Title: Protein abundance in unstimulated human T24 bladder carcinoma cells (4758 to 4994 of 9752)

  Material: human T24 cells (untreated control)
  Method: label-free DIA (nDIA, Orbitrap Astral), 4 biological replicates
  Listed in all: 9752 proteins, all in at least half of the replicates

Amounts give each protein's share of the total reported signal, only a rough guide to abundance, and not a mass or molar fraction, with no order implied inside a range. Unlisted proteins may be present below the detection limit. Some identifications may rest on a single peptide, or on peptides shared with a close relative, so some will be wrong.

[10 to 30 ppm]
gene	protein_name
ABHD16A	Phosphatidylserine lipase ABHD16A
ANKZF1	tRNA endonuclease ANKZF1
APOL3	Apolipoprotein L3
ARIH2	E3 ubiquitin-protein ligase ARIH2
ARRDC1	Arrestin domain-containing protein 1
ASF1A	Histone chaperone ASF1A
ASMTL	Probable bifunctional dTTP/UTP pyrophosphatase/methyltransferase protein
ATG101	Autophagy-related protein 101
ATP5F1E/ATP5F1EP2	ATP synthase F(1) complex subunit epsilon, mitochondrial
BAG4	BAG family molecular chaperone regulator 4
BIN3	Bridging integrator 3
BPHL	Serine hydrolase BPHL
BRD7	Bromodomain-containing protein 7
BUB1B	Mitotic checkpoint serine/threonine-protein kinase BUB1 beta
C19orf25	UPF0449 protein C19orf25
C1D	Nuclear nucleic acid-binding protein C1D
CALCOCO1	Calcium-binding and coiled-coil domain-containing protein 1
CAMKK2	Calcium/calmodulin-dependent protein kinase kinase 2
CARD19	Caspase recruitment domain-containing protein 19
CCDC51	Mitochondrial potassium channel
CCNB1	G2/mitotic-specific cyclin-B1
CCNT1	Cyclin-T1
CD320	CD320 antigen
CDCA5	Sororin
CDH4	Cadherin-4
CENPH	Centromere protein H
CEP55	Centrosomal protein of 55 kDa
CHD2	Chromodomain-helicase-DNA-binding protein 2
CHMP2B	Charged multivesicular body protein 2b
CKLF	Chemokine-like factor
CLDND1	Claudin domain-containing protein 1
CLN6	Ceroid-lipofuscinosis neuronal protein 6
CMIP	C-Maf-inducing protein
CNBP	CCHC-type zinc finger nucleic acid binding protein
CNRIP1	CB1 cannabinoid receptor-interacting protein 1
COMMD8	COMM domain-containing protein 8
COQ8A	Atypical kinase COQ8A, mitochondrial
CYBRD1	Plasma membrane ascorbate-dependent reductase CYBRD1
DAB2IP	Disabled homolog 2-interacting protein
DCP1A	mRNA-decapping enzyme 1A
DHRSX	Polyprenol dehydrogenase
DLG3	Disks large homolog 3
DMAC2	Distal membrane-arm assembly complex protein 2
DMAC2L	ATP synthase subunit s, mitochondrial
DNAJC21	DnaJ homolog subfamily C member 21
DOP1B	Protein DOP1B
DSN1	Kinetochore-associated protein DSN1 homolog
DVL1	Segment polarity protein dishevelled homolog DVL-1
E2F5	Transcription factor E2F5
EAF1	ELL-associated factor 1
ECD	Protein ecdysoneless homolog
EEF2K	Eukaryotic elongation factor 2 kinase
EHMT1	Histone-lysine N-methyltransferase EHMT1
EID1	EP300-interacting inhibitor of differentiation 1
EMSY	BRCA2-interacting transcriptional repressor EMSY
ENDOG	Endonuclease G, mitochondrial
EXD2	Exonuclease 3'-5' domain-containing protein 2
FAM32A	Protein FAM32A
FCF1	rRNA-processing protein FCF1 homolog
FITM2	Acyl-coenzyme A diphosphatase FITM2
FMC1	Protein FMC1 homolog
FRRS1	Ferric-chelate reductase 1
FTL	Ferritin light chain
GATA3	Trans-acting T-cell-specific transcription factor GATA-3
GCAT	2-amino-3-ketobutyrate coenzyme A ligase, mitochondrial
GEMIN6	Gem-associated protein 6
GEMIN7	Gem-associated protein 7
GFM2	Ribosome-releasing factor 2, mitochondrial
GMEB2	Glucocorticoid modulatory element-binding protein 2
GNA15	Guanine nucleotide-binding protein subunit alpha-15
GNB1L	Guanine nucleotide-binding protein subunit beta-like protein 1
GNB4	Guanine nucleotide-binding protein subunit beta-4
GSTCD	Glutathione S-transferase C-terminal domain-containing protein
HABP4	Intracellular hyaluronan-binding protein 4
HACL1	2-hydroxyacyl-CoA lyase 1
HDDC2	5'-deoxynucleotidase HDDC2
HMG20B	SWI/SNF-related matrix-associated actin-dependent regulator of chromatin subfamily E member 1-related
IDO1	Indoleamine 2,3-dioxygenase 1
IER3IP1	Immediate early response 3-interacting protein 1
IFIT1	Antiviral innate immune response effector IFIT1
IFIT2	Interferon-induced protein with tetratricopeptide repeats 2
IGF1R	Insulin-like growth factor 1 receptor
IGSF8	Immunoglobulin superfamily member 8
IL1B	Interleukin-1 beta
IL1RAP	Interleukin-1 receptor accessory protein
IMPACT	Protein IMPACT
INIP	SOSS complex subunit C
INO80C	INO80 complex subunit C
ISCU	Iron-sulfur cluster assembly enzyme ISCU
ITSN2	Intersectin-2
KATNB1	Katanin p80 WD40 repeat-containing subunit B1
L3HYPDH	Trans-3-hydroxy-L-proline dehydratase
LIN54	Protein lin-54 homolog
LRRC41	Leucine-rich repeat-containing protein 41
LRRC42	Leucine-rich repeat-containing protein 42
MAGED1	Melanoma-associated antigen D1
MAP3K2	Mitogen-activated protein kinase kinase kinase 2
MAP3K4	Mitogen-activated protein kinase kinase kinase 4
MARK3	MAP/microtubule affinity-regulating kinase 3
MED17	Mediator of RNA polymerase II transcription subunit 17
MED29	Mediator of RNA polymerase II transcription subunit 29
MFGE8	Lactadherin
MID1	E3 ubiquitin-protein ligase Midline-1
MLST8	Target of rapamycin complex subunit LST8
MMS22L	Protein MMS22-like
MNAT1	CDK-activating kinase assembly factor MAT1
MPHOSPH6	M-phase phosphoprotein 6
MRGBP	MRG/MORF4L-binding protein
MROH1	Maestro heat-like repeat-containing protein family member 1
MRPS24	Small ribosomal subunit protein uS3m
MT-ND3	NADH-ubiquinone oxidoreductase chain 3
MTG1	Mitochondrial ribosome-associated GTPase 1
MTMR14	Phosphatidylinositol-3,5-bisphosphate 3-phosphatase MTMR14
MTMR7	Phosphatidylinositol-3-phosphate phosphatase MTMR7
NAV1	Neuron navigator 1
NCOR1	Nuclear receptor corepressor 1
NEDD1	Protein NEDD1
NGLY1	Peptide-N(4)-(N-acetyl-beta-glucosaminyl)asparagine amidase
NLE1	Notchless protein homolog 1
NR2C2	Nuclear receptor subfamily 2 group C member 2
NR2C2AP	Nuclear receptor 2C2-associated protein
NRK	Nik-related protein kinase
NVL	Nuclear valosin-containing protein-like
ORC5	Origin recognition complex subunit 5
OSBPL2	Oxysterol-binding protein-related protein 2
OTUD4	OTU domain-containing protein 4
PARG	Poly(ADP-ribose) glycohydrolase
PARP2	Poly [ADP-ribose] polymerase 2
PARP9	Protein mono-ADP-ribosyltransferase PARP9
PCGF3	Polycomb group RING finger protein 3
PCNX4	Pecanex-like protein 4
PDCD2L	Programmed cell death protein 2-like
PDE4DIP	Myomegalin
PDK1	[Pyruvate dehydrogenase (acetyl-transferring)] kinase isozyme 1, mitochondrial
PDK3	[Pyruvate dehydrogenase (acetyl-transferring)] kinase isozyme 3, mitochondrial
PGGT1B	Geranylgeranyl transferase type-1 subunit beta
PHAF1	Phagosome assembly factor 1
PHC3	Polyhomeotic-like protein 3
PHKG2	Phosphorylase b kinase gamma catalytic chain, liver/testis isoform
PIGU	GPI-anchor transamidase component PIGU
PIKFYVE	1-phosphatidylinositol 3-phosphate 5-kinase
PITPNM1	Membrane-associated phosphatidylinositol transfer protein 1
PLCD3	1-phosphatidylinositol 4,5-bisphosphate phosphodiesterase delta-3
PLSCR1	Phospholipid scramblase 1
PLSCR3	Phospholipid scramblase 3
PPP1R2B	Protein phosphatase inhibitor 2 family member B
PPP4R3B	Serine/threonine-protein phosphatase 4 regulatory subunit 3B
PPP6R2	Serine/threonine-protein phosphatase 6 regulatory subunit 2
PTAR1	Protein prenyltransferase alpha subunit repeat-containing protein 1
PTEN	Phosphatidylinositol 3,4,5-trisphosphate 3-phosphatase and dual-specificity protein phosphatase PTEN
PTGR2	Prostaglandin reductase 2
PTGR3	Prostaglandin reductase 3
RAB27B	Ras-related protein Rab-27B
RAB4B	Ras-related protein Rab-4B
RASSF8	Ras association domain-containing protein 8
RBIS	Ribosomal biogenesis factor
RBMS3	RNA-binding motif, single-stranded-interacting protein 3
RBMX2	RNA-binding motif protein, X-linked 2
REEP4	Receptor expression-enhancing protein 4
RELCH	RAB11-binding protein RELCH
RFX3	Transcription factor RFX3
RIF1	Telomere-associated protein RIF1
RNGTT	mRNA-capping enzyme
RPP25L	Ribonuclease P protein subunit p25-like protein
RRM2B	Ribonucleoside-diphosphate reductase subunit M2 B
RTN4IP1	NAD(P)H oxidoreductase RTN4IP1, mitochondrial
SAMD9	Sterile alpha motif domain-containing protein 9
SCAF11	Protein SCAF11
SDSL	Serine dehydratase-like
SEC22A	Vesicle-trafficking protein SEC22a
SELENOS	Selenoprotein S
SEMA4B	Semaphorin-4B
SEZ6L2	Seizure 6-like protein 2
SHCBP1	SHC SH2 domain-binding protein 1
SIL1	Nucleotide exchange factor SIL1
SLC25A17	Peroxisomal membrane protein PMP34
SLC25A19	Mitochondrial thiamine pyrophosphate carrier
SLC25A32	Solute carrier family 25 member 32
SLC39A10	Zinc transporter ZIP10
SLC39A6	Zinc transporter ZIP6
SLX9	Ribosome biogenesis protein SLX9 homolog
SMC5	Structural maintenance of chromosomes protein 5
SMC6	Structural maintenance of chromosomes protein 6
SNX18	Sorting nexin-18
SOS1	Son of sevenless homolog 1
SPARC	SPARC
SPCS1	Signal peptidase complex subunit 1
SPG7	Mitochondrial inner membrane m-AAA protease component paraplegin
SPRYD7	SPRY domain-containing protein 7
SPTY2D1	Protein SPT2 homolog
SRCAP	Helicase SRCAP
SS18	Protein SSXT
STAMBPL1	AMSH-like protease
STARD13	StAR-related lipid transfer protein 13
STAT4	Signal transducer and activator of transcription 4
SUZ12	Polycomb protein SUZ12
SYNRG	Synergin gamma
TANC1	Protein TANC1
TBC1D4	TBC1 domain family member 4
TEX2	Testis-expressed protein 2
TFDP1	Transcription factor Dp-1
TGS1	Trimethylguanosine synthase
TIMM10B	Mitochondrial import inner membrane translocase subunit Tim10 B
TIMM23	Mitochondrial import inner membrane translocase subunit Tim23
TIMMDC1	Complex I assembly factor TIMMDC1, mitochondrial
TJAP1	Tight junction-associated protein 1
TMEM167B	Protein kish-B
TMEM256	Transmembrane protein 256
TMEM41B	Transmembrane protein 41B
TMT1A	Thiol S-methyltransferase TMT1A
TMUB1	Transmembrane and ubiquitin-like domain-containing protein 1
TRABD	TraB domain-containing protein
TRPC5	Short transient receptor potential channel 5
TRPV2	Transient receptor potential cation channel subfamily V member 2
TSEN15	tRNA-splicing endonuclease subunit Sen15
TTC19	Tetratricopeptide repeat protein 19, mitochondrial
TTC28	Tetratricopeptide repeat protein 28
TTC38	Tetratricopeptide repeat protein 38
TUT1	Speckle targeted PIP5K1A-regulated poly(A) polymerase
UBAC1	Ubiquitin-associated domain-containing protein 1
UBAP1	Ubiquitin-associated protein 1
UBL7	Ubiquitin-like protein 7
UBR2	E3 ubiquitin-protein ligase UBR2
VCAN	Versican core protein
VPS53	Vacuolar protein sorting-associated protein 53 homolog
VPS72	Vacuolar protein sorting-associated protein 72 homolog
WDR76	WD repeat-containing protein 76
WIPI2	WD repeat domain phosphoinositide-interacting protein 2
WWTR1	WW domain-containing transcription regulator protein 1
XXYLT1	Xyloside xylosyltransferase 1
ZFPL1	Zinc finger protein-like 1
ZMYM2	Zinc finger MYM-type protein 2
ZNF217	Zinc finger protein 217
ZNF512	Zinc finger protein 512
ZNF593	Zinc finger protein 593
ZNG1C/ZNG1E	Zinc-regulated GTPase metalloprotein activator 1C
ZZEF1	Zinc finger ZZ-type and EF-hand domain-containing protein 1